== Ribosomal RNA small subunit methyltransferase E (ZMO1554), Zymomonas mobilis ==

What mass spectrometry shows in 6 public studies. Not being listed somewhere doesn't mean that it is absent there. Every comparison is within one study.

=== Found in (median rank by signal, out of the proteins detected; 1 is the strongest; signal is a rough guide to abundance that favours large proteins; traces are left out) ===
• cultured cells | #1000 of 1600 (4 studies, 620 to 1100)

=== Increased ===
• 50% hydrolysate vs minimal medium, in Zymomonas mobilis ZM4 cultures grown anaerobically: 1.7x (n=3)
• 100% hydrolysate vs minimal medium, in Zymomonas mobilis ZM4 cultures grown anaerobically: 1.5x (n=3)

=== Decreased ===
• cellobiose-adapted growth vs glucose growth, in cell pellets of Zymomonas mobilis ZM4 expressing Caulobacter crescentus glycosyl hydrolase GH3: 2.1x (n=3)
• sucrose-adapted growth vs glucose growth, in cell pellets of Zymomonas mobilis ZM4 expressing Caulobacter crescentus glycosyl hydrolase GH3: 1.6x (n=3)
• cellobiose-adapted growth vs glucose growth, in extracellular fraction (culture supernatant) of Zymomonas mobilis ZM4 expressing Caulobacter crescentus glycosyl hydrolase GH3: 2.3x (n=3)
• aerobic vs anaerobic growth, rich medium, stationary phase, in Zymomonas mobilis ZM4 cells grown in rich medium with glucose: 1.9x (n=3)